## Xenopus laevis gtf2h4 (General transcription factor IIH subunit 4)

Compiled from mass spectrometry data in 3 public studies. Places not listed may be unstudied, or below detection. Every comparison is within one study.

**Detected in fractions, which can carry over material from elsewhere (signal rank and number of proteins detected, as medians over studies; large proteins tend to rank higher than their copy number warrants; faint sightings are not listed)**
egg extract, chromatin: #280 of 1200 (1 study)

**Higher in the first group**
sperm chromatin re-isolated from Xenopus laevis egg extract | UV-C irradiated DNA vs untreated DNA | 2.9-fold (n=4)
chromatin-bound proteins from sperm chromatin incubated in Xenopus laevis egg extract | UV-C (2000 J/m2) treated vs untreated sperm chromatin, both in mock-depleted extract | 2.3-fold (n=4)

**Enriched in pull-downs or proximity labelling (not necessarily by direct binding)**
DNA-bead pull-downs from Xenopus laevis egg extract | DNA beads vs control | 2-fold (n=4)